== Chorismate mutase (ARO7), Saccharomyces cerevisiae ==

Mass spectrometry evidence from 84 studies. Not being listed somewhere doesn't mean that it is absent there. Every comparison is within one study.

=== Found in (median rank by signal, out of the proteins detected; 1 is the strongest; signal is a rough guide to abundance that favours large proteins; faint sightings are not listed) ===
- cultured cells  #760 of 3100 (78 studies, middle half 620 to 990)
- meiotic cells  #1200 of 2600 (1 study)
- colonies  #1500 of 2500 (1 study)

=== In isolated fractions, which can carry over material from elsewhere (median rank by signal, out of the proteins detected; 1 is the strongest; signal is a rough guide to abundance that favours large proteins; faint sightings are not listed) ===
- cultured cells, nucleus  #200 of 3300 (1 study)
- cultured cells, soluble fraction  #330 of 2200 (4 studies, 270 to 620)
- cultured cells, cytosol  #460 of 2600 (1 study)
- cultured cells, insoluble fraction  #720 of 2800 (1 study)

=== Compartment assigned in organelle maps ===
- cytosol  yeast cells

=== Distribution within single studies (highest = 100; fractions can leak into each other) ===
- fractions of cultured cells: whole 100, crude membranes 13, carbonate-washed membranes 13, ER membranes, Rtn1 immunoisolation 6
- fractions of cultured cells: 50 kDa filter retentate 100, 100 kDa filter retentate 2, 30 kDa filter retentate 2
- fractions of cultured cells: cytosol 100, 3,000 g pellet 25, 1,000 g pellet 21, 12,000 g pellet 20, down to 78,000 g pellet 2

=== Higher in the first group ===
- nitrogen limitation (C/N 30) vs carbon limitation [Saccharomyces cerevisiae chemostat cultures at dilution rate 0.2 per hour]: 1.9x (n=2)
- nitrogen limitation (C/N 50) vs carbon limitation [Saccharomyces cerevisiae chemostat cultures at dilution rate 0.2 per hour]: 2.3x (n=2)
- nitrogen limitation (C/N 115) vs carbon limitation [Saccharomyces cerevisiae chemostat cultures at dilution rate 0.2 per hour]: 2.2x (n=2)
- 2 h recovery vs YPE growth, wild type [Saccharomyces cerevisiae cells]: 1.6x (n=3)
- desiccated and rehydrated soluble fraction vs total lysate [clarified lysate of Saccharomyces cerevisiae BY4742 cells from log-phase culture]: 2.7x (n=3)

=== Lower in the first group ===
- ethanol vs glucose as carbon source, wild type [Saccharomyces cerevisiae cells]: 1.6x (n=4)

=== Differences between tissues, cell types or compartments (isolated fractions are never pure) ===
- Elo3-isolated ER membranes vs whole cell lysate [Saccharomyces cerevisiae cells expressing Elo3 bait grown in SCD complete medium]: 3.6x lower (n=3)
- Rtn1-isolated ER membranes vs whole cell lysate [Saccharomyces cerevisiae cells expressing Rtn1 bait grown in SCD complete medium]: 3.1x lower (n=3)